## Diferuloylputrescine

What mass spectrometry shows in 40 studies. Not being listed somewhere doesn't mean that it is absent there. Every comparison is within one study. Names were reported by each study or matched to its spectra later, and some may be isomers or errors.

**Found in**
* feces (Mus musculus); 16 studies
* cecum (Mus musculus); 5 studies
* feces (Homo sapiens); 4 studies
* feces (microbial community with Mus musculus); 2 studies
* flower (Capsicum annuum); 1 study
* green chili pepper (Capsicum annuum); 1 study
* feces (Ceratotherium simum simum); 1 study
* intestinal contents (Mus musculus); 1 study
* colon (Mus musculus); 1 study
* duodenum (Mus musculus); 1 study
* ileum (Mus musculus); 1 study
* jejunum (Mus musculus); 1 study
* stomach (Mus musculus); 1 study
* mouse samples (Mus musculus); 1 study
* fruit (Passiflora edulis); 1 study
* feces (Rattus norvegicus); 1 study
* cecum (Rattus norvegicus); 1 study
* cecal contents (Rattus norvegicus); 1 study
* grain (Zea mays); 1 study
* plant tissue (Zea mays); 1 study
* corn (Zea mays); 1 study
* corn-based feed (Zea mays); 1 study
* soil (microbial community); 1 study
* feces (microbial community with Nasua nasua); 1 study
* food (various food source organisms); 1 study